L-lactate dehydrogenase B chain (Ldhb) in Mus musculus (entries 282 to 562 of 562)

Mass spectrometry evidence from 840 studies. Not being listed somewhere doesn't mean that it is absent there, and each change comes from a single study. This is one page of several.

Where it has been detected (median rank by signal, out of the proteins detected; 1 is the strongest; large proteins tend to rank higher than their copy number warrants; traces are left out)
- cytotoxic T cells; rank 3700 of 6800 (2 studies, 3200 to 4200)
- hepatocytes; rank 3800 of 7100 (2 studies, 3800 to 3900)
- colon epithelial cells; rank 4300 of 7300 (2 studies, 4200 to 4400)
- intestinal epithelial cells; rank 4900 of 7300 (1 study)

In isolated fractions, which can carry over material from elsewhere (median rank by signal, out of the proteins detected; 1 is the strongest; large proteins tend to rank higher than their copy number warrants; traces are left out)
- cortical neurons, membranes; rank 14 of 1900 (1 study)
- cerebral cortex, cytosol; rank 35 of 8200 (1 study)
- hippocampus, cytosol; rank 40 of 7800 (1 study)
- cancer-associated fibroblasts, culture medium; rank 36 of 3400 (1 study)
- inferior colliculus, synaptosome-enriched P2 fraction; rank 43 of 4700 (1 study)
- brain microvessels, microvascular fragments; rank 75 of 9100 (1 study)
- hippocampus, soluble fraction; rank 31 of 1500 (1 study)
- striatum, synaptosomes; rank 74 of 7800 (1 study)
- cortical cultures, culture medium (Mus musculus with Human alphaherpesvirus 1); rank 43 of 2600 (1 study)
- heart left ventricle, soluble fraction; rank 54 of 3800 (1 study)
- cortical cultures, culture medium; rank 45 of 2500 (1 study)
- brain and spinal cord, myelin; rank 60 of 4400 (1 study)
- astrocytes, culture medium; rank 53 of 3400 (1 study)
- dental epithelium, cytoplasm; rank 30 of 790 (1 study)
- brain, synaptic vesicles; rank 62 of 3100 (1 study)
- cerebral cortex, synaptosomes; rank 92 of 6400 (2 studies, 72 to 110)
- striatum synaptosomes, synaptosomes; rank 61 of 2500 (1 study)
- cerebellar neurons, axons; rank 50 of 1100 (1 study)
- brain, extracellular vesicles; rank 54 of 1300 (5 studies, 40 to 94)
- hippocampus, P2 membrane fraction; rank 81 of 2900 (1 study)
- cortical neuron soma, soma; rank 120 of 5800 (1 study)
- bone marrow neutrophils, neutrophil extracellular traps (Mus musculus with SFTS virus); rank 110 of 4200 (1 study)
- mesothelial cells, cytosol; rank 110 of 4200 (1 study)
- C2C12 cells, extracellular vesicles; rank 41 of 540 (1 study)
- skeletal muscle, cytosol; rank 74 of 1500 (1 study)
- brain, synaptoneurosomes; rank 130 of 4300 (1 study)
- cortical neuron neurites, neurites; rank 130 of 4500 (1 study)
- hippocampus, synaptosomes; rank 130 of 3900 (6 studies, 100 to 230)
- synaptosomes; rank 100 of 2300 (2 studies, 89 to 120)
- brain, synaptosomes; rank 93 of 1800 (1 study)
- retina outer nuclear layer, outer nuclear layer; rank 130 of 3200 (1 study)
- Melan-a cells, culture medium; rank 68 of 850 (1 study)
- cortical neurons, axons; rank 79 of 1100 (1 study)
- striatum, extracellular vesicles; rank 68 of 790 (1 study)
- gastrocnemius muscle, soluble fraction; rank 160 of 4300 (1 study)
- heart, membranes; rank 160 of 3800 (2 studies, 130 to 190)
- striatum, synaptic membranes; rank 140 of 2700 (2 studies, 83 to 200)
- spinal cord, insoluble fraction; rank 170 of 3800 (1 study)
- kidney, ribosomes; rank 48 of 310 (1 study)
- Tm1 cells, culture medium; rank 86 of 940 (1 study)
- cerebellum, synaptic membranes; rank 160 of 3000 (1 study)
- brain, mitochondria; rank 140 of 2400 (3 studies, 130 to 150)
- primary neurons, culture medium; rank 68 of 470 (1 study)
- brain, amyloid plaques; rank 79 of 610 (1 study)
- striatum, crude synaptosomes; rank 97 of 830 (1 study)
- embryonic stem cells, cytosol; rank 190 of 3300 (1 study)
- hippocampus, FACS-sorted mossy fiber synaptosomes; rank 170 of 2400 (1 study)
- retina photoreceptor segments, photoreceptor segments; rank 190 of 3000 (1 study)
- cerebral cortex, synaptoneurosomes; rank 260 of 5500 (2 studies, 140 to 390)
- TKE2 cells, extracellular vesicles; rank 130 of 1200 (1 study)
- Melan-A cells, extracellular vesicles; rank 110 of 830 (1 study)
- sciatic nerve, myelin; rank 130 of 1000 (1 study)
- frontal cortex, synaptosomes; rank 220 of 3000 (1 study)
- striatum, synaptic mitochondria; rank 130 of 1000 (1 study)
- lung, soluble fraction; rank 180 of 1900 (1 study)
- stem cells, chromatin; rank 280 of 4300 (1 study)
- cerebral cortex, synaptic membranes; rank 140 of 1100 (1 study)
- cultured cancer cell lines, extracellular vesicles; rank 170 of 1400 (1 study)
- hippocampus, senile plaques; rank 75 of 250 (1 study)
- prefrontal cortex, synaptic membranes; rank 260 of 3100 (1 study)
- skeletal muscle, soluble fraction; rank 260 of 3100 (1 study)
- MIN6 cells, extracellular vesicles; rank 160 of 1100 (1 study)
- triceps brachii muscle, soluble fraction; rank 130 of 720 (1 study)
- retina, membranes; rank 320 of 4200 (1 study)
- kidney, extracted fraction; rank 250 of 2300 (1 study)
- testis, 80S ribosomes; rank 200 of 1400 (1 study)
- dental epithelium, nucleus; rank 240 of 2000 (1 study)
- cerebral cortex, synaptic fraction; rank 220 of 1700 (1 study)
- hepatic stellate cells, cytosol; rank 310 of 3100 (1 study)
- heart, mitochondria; rank 210 of 1400 (7 studies, 82 to 250)
- hippocampus, plaque penumbra 1; rank 110 of 360 (1 study)
- brain, membranes; rank 340 of 3700 (4 studies, 26 to 670)
- heart, decellularized extracellular matrix; rank 310 of 2600 (1 study)
- forebrain, integral membranes; rank 260 of 1900 (1 study)
- brown adipose tissue, mitochondria; rank 390 of 4300 (1 study)
- hippocampus, synaptic membranes; rank 340 of 2900 (1 study)
- lung, insoluble fraction; rank 290 of 2000 (1 study)
- kidney, nuclear extract; rank 560 of 7200 (1 study)
- small intestinal epithelial cells, cytosol; rank 480 of 4900 (1 study)
- brain, myelin; rank 260 of 1300 (2 studies, 240 to 270)
- T cells, extracellular vesicles; rank 180 of 620 (1 study)
- bone marrow neutrophils, neutrophil extracellular traps; rank 500 of 4600 (1 study)
- brain, peptide fraction (molecular weight cut-off filtrate); rank 200 of 680 (1 study)
- cytotoxic T cells, extracellular vesicles; rank 310 of 1500 (1 study)
- brain, nucleus; rank 460 of 3100 (1 study)
- bone marrow-derived macrophages, extracellular vesicles; rank 240 of 830 (1 study)
- heart, integral membranes; rank 300 of 1100 (1 study)
- MH-S cells, extracellular vesicles; rank 600 of 4300 (1 study)
- embryonic stem cells, nucleus; rank 610 of 4200 (1 study)
- embryonic fibroblasts, cytoplasm; rank 430 of 2000 (1 study)
- urinary bladder, integral membranes; rank 420 of 1800 (1 study)
- bone marrow, membranes; rank 940 of 8500 (1 study)
- B16-F10 cells, extracellular vesicles; rank 380 of 1300 (1 study)
- gonadal white adipocytes, culture medium; rank 890 of 6900 (1 study)
- kidney, integral membranes; rank 460 of 1700 (1 study)
- brain endothelial cells, extracellular vesicles; rank 770 of 4900 (1 study)
- MC3T3-E1 cells, matrix vesicles; rank 460 of 1600 (1 study)
- lung, extracellular vesicles; rank 700 of 3600 (1 study)
- mesothelial cells, membranes; rank 970 of 6000 (1 study)
- bone marrow, cytoplasm; rank 1400 of 7300 (1 study)
- embryonic stem cells, chromatin; rank 1500 of 7900 (1 study)
- pancreas, soluble fraction; rank 1100 of 4000 (1 study)
- C2C12 cells, cytoplasm; rank 1700 of 6900 (1 study)
- lung, nuclear extract; rank 2100 of 7400 (1 study)

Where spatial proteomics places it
- cytosol; E14TG2a cells
- cytoplasm; liver

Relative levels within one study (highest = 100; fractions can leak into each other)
- 1-cell embryo 100, metaphase II oocytes 99, 4-cell embryo 98, 8-cell embryo 96, down to blastocyst 33
- left ventricle 100, right ventricle 96, right atrium 45, left atrium 42
- kidney 100, cerebellum 91, telencephalon 75, heart 73, down to spleen 28
- kidney 100, brain 93, liver 26
- kidney 100, thymus 91, spleen 4, lung 4
- 4-cell embryo 100, late 2-cell embryo 89, 8-cell embryo 86, morula 84, down to blastocyst 24
- muscle-tendon junction 100, skeletal muscle 91, tendon 45
- microglia 100, cultured microglia 37, BV-2 cells 1
- kidney 100, brain 78, liver 13
- heart 100, kidney 34, brain 31, gonadal adipose tissue 13, down to liver 1
- sciatic nerve 100, dorsal spinal cord 64, dorsal root ganglion 56, paw skin 8
- fractions of neural stem cells: cytosol 100, whole 55, nucleus 7
- fractions of 4T1 cells: blebbisomes 100, small extracellular vesicles 88, large extracellular vesicles 39, 2800 g pellet 19, down to motile vesicles 13

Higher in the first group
- trametinib plus nintedanib (3 days) vs untreated, in secreted proteins in concentrated culture supernatant of mouse 9091 pancreatic cancer cells: 2.5× (n=3)
- trametinib plus nintedanib (7 days) vs untreated, in secreted proteins in concentrated culture supernatant of mouse 9091 pancreatic cancer cells: 3.8× (n=3)
- Myc knockout vs control, in splenic follicular B cells from mice, sorted and activated in culture with anti-IgM and IL-4 for 24 h: 2.1× (n=3)
- TLR9 ligand added vs none, in wild-type B cells stimulated with anti-IgM and anti-CD40, in splenic CD23+ B cells from mice, purified and stimulated in vitro: 5.2× (n=4)
- TLR9 ligand added vs none, in Rock1 knockout B cells stimulated with anti-IgM and anti-CD40, in splenic CD23+ B cells from mice, purified and stimulated in vitro: 4.4× (n=4)
- voluntary wheel running vs sedentary, male mice at ZT4, in biceps femoris muscle of young mice: 3× (n=3)
- voluntary wheel running vs sedentary, male mice at ZT16, in biceps femoris muscle of young mice: 2.2× (n=3)
- voluntary wheel running vs sedentary, female mice at ZT4, in biceps femoris muscle of young mice: 3.1× (n=3)
- voluntary wheel running vs sedentary, female mice at ZT16, in biceps femoris muscle of young mice: 2.9× (n=3)
- FOXO inhibitor vs none, both with L-carnitine under mTOR inhibitor for 5 days, in single pre-implantation mouse embryos: 1.6× (n=5)
- 5 days after Trypanosoma brucei brucei infection vs before infection, in haptoglobin-knockout mice, in blood plasma of haptoglobin-knockout mice: 14× (n=4)
- 12 days after Trypanosoma brucei brucei infection vs before infection, in haptoglobin-knockout mice, in blood plasma of haptoglobin-knockout mice: 2.7× (n=3)
- malaria-associated ARDS at 7 days post-infection vs uninfected control, in TCA/acetone-precipitated serum of adult male DBA/2 mice: 2.2× (n=4)
- M1 polarisation vs M0, wild-type macrophages, in conditioned medium (secretome) of cultured wild-type mouse bone marrow-derived macrophages: 1.6× (n=4)
- 4 weeks vs 1 week of age, in brain of C57BL/6J mice: 3.9× (n=9)
- Zbed6 knockout vs wild type, in C2C12 mouse myoblast cells: 4.7×
- Cct8 knockout vs wild type, resting, in naive CD4 T cells sorted from lymph nodes of mice: 2.2× (n=3)
- Cct8 knockout vs wild type, activated 24 h, in naive CD4 T cells sorted from lymph nodes of mice: 2.4× (n=3)
- Dot1l knockout vs wild type, in mouse CD8 T cells activated and expanded in culture for 8 days: 3.1× (n=4)
- SGC-0946 vs DMSO, in mouse CD8 T cells activated and expanded in culture for 8 days: 3.5× (n=4)
- insulin glargine vs vehicle, in Atm knockout, in cerebellum of adult mice: 1.5× (n=3)
- A30P alpha-synuclein transgenic vs wild type, at 18 months of age, in cerebrospinal fluid of mice: 2.7× (n=6)
- 18 months vs 3 months of age, A30P transgenic, in cerebrospinal fluid of mice: 4.3× (n=6)
- Atg16l1 knockout (tamoxifen) vs wild type (ethanol), in primary cortico-hippocampal neurons from Atg16l1flox:CAG-CreTmx mice cultured in vitro: 1.6× (n=3)
- Usp30 knockout vs wild type, IL-2 maintained, in in vitro activated cytotoxic T lymphocytes from mouse, maintained in IL-2: 1.7× (n=4)
- Usp30 knockout vs wild type, both restimulated with anti-CD3 for 4.5 h, in in vitro activated cytotoxic T lymphocytes from mouse, maintained in IL-2: 1.5× (n=4)
- hypoxia (2% O2, 7 days) vs normoxia (20% O2), in mouse E14 embryonic stem cells cultured without feeders: 1.8× (n=2)
- mTOR inhibitor (48 h) vs untreated, in mouse E14 embryonic stem cells: 2.1× (n=3)
- wild-type LSD1 rescue vs Lsd1 knockout, in mouse CCE embryonic stem cells: 1.4× (n=4)
- catalytic-mutant LSD1 (A540E/K662A) rescue vs Lsd1 knockout, in mouse CCE embryonic stem cells: 1.4× (n=4)
- voluntary wheel running vs sedentary, male mice at ZT4, in gastrocnemius muscle of young mice: 1.8× (n=3)
- day 4 neutrophils vs day 0 progenitors, control cells, in neutrophils differentiated from mouse Hoxb8 cells for 4 days vs mouse Hoxb8 cell-derived progenitors, before differentiation: 2.9× (n=3)
- 4 weeks vs 1 week of age, in kidney of C57BL/6J mice: 2.3× (n=10)
- Slc6a6 (TauT) knockout vs wild type, in Lin-negative leukemia stem cells sorted from spleens of leukemic mice: 3.9× (n=5)
- liver-specific Lonp1 knockout vs wild type, in liver of mice: 2.2× (n=3)
- hepatocyte-specific Atg7 knockout vs control, in cytoplasmic fraction of livers from 3-month-old C57BL/6 mice: 2.1×
- hepatocyte Atg7 knockout with p62 S351A vs control, in cytoplasmic fraction of livers from 3-month-old C57BL/6 mice: 3.3×
- p38a deletion (4-hydroxytamoxifen) vs ethanol vehicle, in mouse mammary tumour cells with a conditional p38a (Mapk14) allele, SILAC-labelled cultures: 1.5× (n=7)
- IgE and IL-4 vs untreated, in cultured primary mouse mast cells: 3.7× (n=4)
- IgE and IL-33 vs untreated, in cultured primary mouse mast cells: 1.9× (n=4)
- IgE, IL-4 and IL-33 vs untreated, in cultured primary mouse mast cells: 2.5× (n=4)
- day 21 vs day 7 of osteogenic differentiation, in matrix vesicles isolated from extracellular matrix of MC3T3-E1 mouse osteoblast cultures: 1.7× (n=3)
- Mettl9 knockout vs wild type, in neural stem cells differentiated in culture from mouse E14 embryonic stem cells: 1.6× (n=3)
- postnatal day 5 vs day 2, in oocytes isolated from mouse ovaries: 8.4× (n=6)
- postnatal day 10 vs day 5, in oocytes isolated from mouse ovaries: 2× (n=6)
- postnatal day 15 vs day 10, in oocytes isolated from mouse ovaries: 2× (n=6)
- beta-cell Vps41 knockout vs floxed control, in pancreatic islets of female mice: 5.7× (n=3)
- voluntary wheel running vs sedentary, female mice at ZT16, in quadriceps muscle of young mice: 1.8× (n=3)
- round spermatids vs late diplotene spermatocytes, in sorted male germ cells from mouse testis: 2.1× (n=3)
- early diplotene vs late pachytene spermatocytes, in sorted male germ cells from mouse testis: 2× (n=3)
- cold (5 °C) vs thermoneutral (30 °C), 3 weeks, in subcutaneous white adipose tissue of male C57BL/6J mice: 3.1× (n=5)
- hypoxia vs normoxia, wild type, in murine T cells: 1.7× (n=4)
- HDAC1 knockout vs wild type, under pathogenic Th2 polarisation, in in vitro polarised CD4+ T cells from spleen and lymph nodes of mice: 1.6× (n=3)
- exercise training vs sedentary, in triceps muscle of mice: 1.6× (n=5)

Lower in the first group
- Lactobacillus reuteri lysate vs untreated, day 8 of differentiation, in 3T3-L1 adipocytes differentiated in culture: 2.2× (n=4)
- Cmtr1 conditional knockout vs control, in naive CD4 T cells from mouse lymph nodes, FACS sorted and activated for 20 h on plate-bound anti-CD3 and anti-CD28: 1.4× (n=4)
- high-fat diet vs regular chow diet, 3 months, in aorta of Ldlr-deficient mice: 1.5× (n=4)
- high-fat diet vs regular chow diet, 6 months, in aorta of Ldlr-deficient mice: 2× (n=4)
- angiotensin II infusion vs no angiotensin II, in control mice, in whole aorta of Srf-floxed mice treated with tamoxifen: 1.6× (n=6)
- anti-IgM + anti-CD40 + IL-4 (40 h) vs naive, in B cells purified from lymph nodes of adult C57BL/6 mice: 7.8× (n=3)
- blastocyst vs full-grown oocyte, in blastocysts from C57BL/6J female x PWK/PhJ male mice, cultured in vitro from 8-cell embryos vs full-grown oocytes of C57BL/6J female mice: 5.3× (n=2)
- mTOR inhibitor (5 days) vs normal E4.5, in single pre-implantation mouse embryos: 3.1× (n=4)
- GATA-2 -77 enhancer mutant vs wild type, in FACS-sorted blood progenitor cells from mice: 1.6× (n=3)
- malaria-associated ARDS at 7 days post-infection vs uninfected control, in serum of adult male DBA/2 mice: 1.7× (n=4)
- malaria-associated ARDS at 9 days post-infection vs uninfected control, in serum of adult male DBA/2 mice: 2× (n=4)
- chronic inflammation vs control, in CD11b-low precursors, in Ly6C-high CD11b-low monocytes (homeostatic osteoclast precursors) sorted from bone marrow of mice: 3.9× (n=4)
- Candida albicans infection (5 days) vs PBS injection, in flow-sorted bone marrow neutrophils of adult mice: 2.6× (n=3)
- Fa2h knockout vs wild type, at 13 months of age, in myelin purified from brains of mice: 1.6× (n=3)
- carbon black (162 µg, day 1) vs vehicle control, in bronchoalveolar lavage fluid of mice after intratracheal instillation: 3.6× (n=3)
- LPS (48 h) vs unchallenged, wild type mice, in bronchoalveolar lavage fluid of mice: 5×
- LPS (48 h) vs unchallenged, mannose receptor knockout mice, in bronchoalveolar lavage fluid of mice: 6.8×
- CD3/CD28 activation for 24 h vs non-stimulated, empty vector, in primary CD4+ T cells from mice transduced with an empty vector: 1.6× (n=4)
- CD3/CD28 activation for 48 h vs non-stimulated, empty vector, in primary CD4+ T cells from mice transduced with an empty vector: 2.1× (n=4)
- CD3/CD28 stimulation for 48 h vs not stimulated, Foxk1 knockout, in CD8+ T cells from wild-type mice: 3× (n=4)
- neonatal vs normal-hearing adult, in cochleae of male BALB/c mice vs cochleae of adult male BALB/c mice: 4.8× (n=3)
- CYLD-deficient vs wild-type, day 4 of reprogramming, in mouse embryonic fibroblasts and early iPSC colonies during reprogramming with Yamanaka factors: 2.5× (n=3)
- 48 h of epiblast-like cell induction vs untreated, in mouse embryonic stem cells (E14TG2a) differentiated towards epiblast-like cells: 1.7× (n=4)
- 72 h of epiblast-like cell induction vs untreated, in mouse embryonic stem cells (E14TG2a) differentiated towards epiblast-like cells: 2.4× (n=4)
- 2iL to serum/LIF for 1 day vs 2iL, in mouse E14Tg2a embryonic stem cells: 2.1× (n=3)
- 2iL to serum/LIF for 3 days vs 2iL, in mouse E14Tg2a embryonic stem cells: 2.2× (n=3)
- epiblast-like cells (48 h differentiation) vs naive embryonic stem cells, both wild type, in epiblast-like cells differentiated for 48 h from mouse J1 embryonic stem cells vs naive mouse J1 embryonic stem cells cultured in 2i/LIF: 2.9× (n=3)
- 8 weeks high-fat diet vs 8 weeks regular chow, in epididymal visceral white adipose tissue of mice: 3.5× (n=5)
- 4 weeks high-fat diet then 4 weeks chow vs 8 weeks regular chow, in epididymal visceral white adipose tissue of mice: 3.6× (n=5)
- 48 h vs 0 h, in mouse embryonic stem cell-derived gastruloids: 1.7× (n=3)
- 72 h vs 0 h, in mouse embryonic stem cell-derived gastruloids: 1.8× (n=3)
- 96 h vs 0 h, in mouse embryonic stem cell-derived gastruloids: 1.7× (n=3)
- 120 h vs 0 h, in mouse embryonic stem cell-derived gastruloids: 2.2× (n=3)
- Bud23 knockout (Mck-Cre) vs Cre-negative littermate control, in hearts of 26-day-old Bud23 fl/fl mice: 1.7× (n=3)
- Barth syndrome model vs wild type, both given solvent, in heart tissue of mice: 2.5× (n=3)
- AAV wild-type Rbm20 vs PBS, in wild-type mice, in hearts of mice: 1.4× (n=4)
- Rbm20-R636Q homozygous (DCM) vs wild type, both given PBS, in hearts of mice: 1.5× (n=4)
- Taz knockout vs wild type, both on regular chow, in heart of mice fed regular chow or nicotinamide riboside chow: 2.3× (n=6)
- LPS (6 h) vs untreated, in immortalized mouse macrophages (wild type): 2.7× (n=3)
- LPS (24 h) vs untreated, in immortalized mouse macrophages (wild type): 10× (n=3)
- LPS (6 h) vs untreated, in MARCKS knockout cells, in immortalized mouse macrophages with CRISPR MARCKS knockout: 2.1× (n=3)
- LPS (24 h) vs untreated, in MARCKS knockout cells, in immortalized mouse macrophages with CRISPR MARCKS knockout: 2.3× (n=3)
- wild-type Citrobacter rodentium infection vs uninfected, in intestinal epithelial cells isolated from the colon of mice: 3.1× (n=2)
- Coxiella burnetii infection vs uninfected, in extracellular vesicles from J774 mouse macrophage cultures: 1.6×
- unilateral ureteral obstruction vs sham operation, in kidney of adult mice: 1.7× (n=5)
- 4 weeks vs 1 week of age, in liver of C57BL/6J mice: 3.2× (n=10)
- bleomycin (21 days) vs PBS, in wild type, in lung of adult C57BL/6J mice: 1.6× (n=3)
- low arginine vs normal arginine medium, both with DMSO, in mouse MBEC4 brain microvascular endothelial cells: 1.6× (n=3)
- tirapazamine-resistant subline (kept in 5 µM tirapazamine) vs parental line, in mouse MH22a hepatoma cells: 6.3× (n=3)
- APP NL-G-F knock-in vs wild type, 12 months old, in CD11b-positive microglia isolated from cerebrum of mice: 1.8× (n=3)
- 4F mini-oocytes (day 21) vs in vivo fully grown oocytes, in oocyte-like cells (mini-oocytes) induced in culture from mouse embryonic stem cells vs fully grown oocytes collected from ovaries of mice: 3.7× (n=3)
- 8F mini-oocytes (day 21) vs in vivo fully grown oocytes, in oocyte-like cells (mini-oocytes) induced in culture from mouse embryonic stem cells vs fully grown oocytes collected from ovaries of mice: 3× (n=3)
- 24 h activation with anti-CD3/CD28 vs resting, young mice, in naive CD4+ T cells purified from spleens of mice: 2.1× (n=3)
- valinomycin vs vehicle, in mouse NIH-3T3 fibroblasts: 3× (n=3)
- metaphase I vs germinal vesicle stage, in fully grown oocytes of adult mice: 2.4× (n=2)
- Pkp2 conditional knockout vs control, in right ventricle of mice: 2× (n=5)
- activated (CD11a-positive) vs control (CD11a-negative) CD4+ T cells, in wild-type mice, in flow-sorted splenic CD4+ T cells from Plasmodium chabaudi-infected mice at day 6 of infection: 13× (n=3)
- activated (CD11a-positive) vs control (CD11a-negative) CD4+ T cells, in P2rx7 knockout mice, in flow-sorted splenic CD4+ T cells from Plasmodium chabaudi-infected mice at day 6 of infection: 9.6× (n=3)
- smooth muscle-specific LRP1 knockout vs wild type, in superior mesenteric artery of 14-week-old mice: 2.6× (n=4)
- pathogenic Th2 (TSLP + anti-GITR) vs classical Th2 polarisation, in HDAC1 knockout cells, in in vitro polarised CD4+ T cells from spleen and lymph nodes of mice: 1.8× (n=4)
- high-fat diet in low responders vs control diet, in visceral white adipose tissue of adult male C57BL/6 mice: 1.5× (n=6)

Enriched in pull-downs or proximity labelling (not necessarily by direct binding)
- cilia-targeted BioID2 vs BioID2 alone, both wild type, in streptavidin pull-downs from biotin-labelled mouse IMCD3 cells: quantified only in cilia-BioID2 WT (n=6, technical repeats)
- cilia-targeted BioID2 vs BioID2 alone, in Dlg1 knockout cells, in streptavidin pull-downs from mouse IMCD3 cells expressing BioID2 fusion constructs: quantified only in cilia-BioID2 Dlg1 KO (n=6, technical repeats)
- SSBP1 antibody vs PABPC1 antibody, in antibody-guided proximity-labeling pull-downs from mouse RAW264.7 macrophage cells: 3.7× (n=3)

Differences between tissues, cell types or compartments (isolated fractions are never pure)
- MoVes vs small EVs, in extracellular vesicles from mouse 4T1 breast cancer cells: 3.7× lower (n=3)
- abscess interface vs cortex, 10 days post infection, in Mus musculus: 9.5× lower (n=2)
- pericentric heterochromatin vs whole nuclei, brain, in Mus musculus brain: 43× lower (n=3)
- brain capillary fraction vs whole brain lysate, in Mus musculus: 6.4× lower (n=4)
- isolated brain endothelial cells vs full brain tissue, in Mus musculus: 3.8× lower (n=4)
- cerebellum vs hippocampus, males, in Mus musculus synaptic membranes: 1.6× higher (n=4)
- GFP-positive interneurons vs GFP-negative cells, both from sham mice, in Mus musculus: 2× lower (n=6)
- GFP-positive interneurons vs GFP-negative cells, both sham, in Mus musculus: 2.3× lower (n=6)
- BFP-positive vs reporter-negative cells, in FACS-sorted cells from mouse embryonic stem cell-derived gastruloids: 4× higher (n=3)
- GFP-positive vs reporter-negative cells, in FACS-sorted cells from mouse embryonic stem cell-derived gastruloids: 1.7× higher (n=3)
- RFP-positive vs reporter-negative cells, in FACS-sorted cells from mouse embryonic stem cell-derived gastruloids: 1.8× higher (n=3)
- heart vs skeletal muscle, in Mus musculus: 1.9× higher (n=4)
- kidney vs liver, in Mus musculus ribosomes: quantified only in Kidney (n=4)
- kidney vs liver, ZT4, in Mus musculus nuclear extract: 140× higher (n=3)
- kidney vs liver, ZT10, in Mus musculus nuclear extract: 77× higher (n=3)
- abscess vs cortex, 4 days post infection, in Mus musculus: 3.2× lower (n=3)
- abscess vs cortex, 10 days post infection, in Mus musculus: 6.5× lower (n=2)
- left atrium vs left ventricle, in heart tissue of mice: 2.4× lower (n=3)
- liver vs kidney, in Mus musculus: 3.2× lower (n=4)
- liver vs brain, in Mus musculus: 3.6× lower (n=2)
- liver vs brain, in Mus musculus: 6.2× lower (n=2)
- lung vs kidney, in Mus musculus: 30× lower (n=3)
- lung vs liver, in Mus musculus membranes: quantified only in Liver untreated (n=3)
- lung vs liver, ZT10, in Mus musculus nuclear extract: 7.2× higher (n=3)
- mesangial cells vs endothelial cells, in Mus musculus: 1.6× higher (n=5)
- nucleus vs whole cell input, in mouse neural stem cells: 8.1× lower (n=4)
- nucleus vs cytosol, in mouse neural stem cells: 15× lower (n=4)
- pDC vs cDC1, in Mus musculus: 15× higher (n=4)
- pDC vs cDC2, in Mus musculus: 8.5× higher (n=4)
- preCFU-E vs preMegE, both wild type, in Mus musculus: 3.3× lower (n=3)
- right atrium vs right ventricle, in heart tissue of mice: 2.1× lower (n=3)
- type IIb vs type I fibers, in myosin-heavy-chain-immunolabeled, laser-microdissected skeletal muscle fibers from soleus and tibialis anterior of wild-type mice: 18× lower (n=15)
- type IIx vs type I fibers, in myosin-heavy-chain-immunolabeled, laser-microdissected skeletal muscle fibers from soleus and tibialis anterior of wild-type mice: 12× lower (n=13)
- epithelial cell-enriched fraction vs whole jejunum tissue, in Mus musculus: 5.8× lower (n=9)
- exosomes vs parental cell lysate, in Mus musculus T-cell blasts: 2.4× higher (n=3)
- CD8+ vs CD4+ T-cell blast lysate, in Mus musculus T-cell blasts: 2× lower (n=3)
- tendon vs muscle-tendon junction, in soleus muscle of mice, dissected into parts: 2.3× lower (n=4)
- thymus vs spleen, in Mus musculus: 17× higher (n=3)

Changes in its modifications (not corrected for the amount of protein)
- S11 phosphorylation (P16125): TNF vs untreated, both insulin-stimulated, in mouse 3T3-L1 adipocytes differentiated in culture: 1.9× lower (n=4)
- S11 phosphorylation (P16125): TNF vs untreated, both unstimulated, in mouse 3T3-L1 adipocytes differentiated in culture: 2× lower (n=4)